== LOC123051552 (Ubiquinol-cytochrome c reductase complex 6.7 kDa protein), Triticum aestivum ==

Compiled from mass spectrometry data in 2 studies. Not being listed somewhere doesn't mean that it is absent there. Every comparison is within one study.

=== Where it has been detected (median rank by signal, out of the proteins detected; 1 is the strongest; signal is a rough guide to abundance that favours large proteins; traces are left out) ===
- root [no. 930 of 6100 (1 study)]
- leaf [no. 2700 of 4100 (1 study)]

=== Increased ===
- drought (20% PEG-6000, 8 days) vs control, in leaves of hydroponically grown wheat seedlings (cultivar Leningradskaya 6): 1.9× (n=3)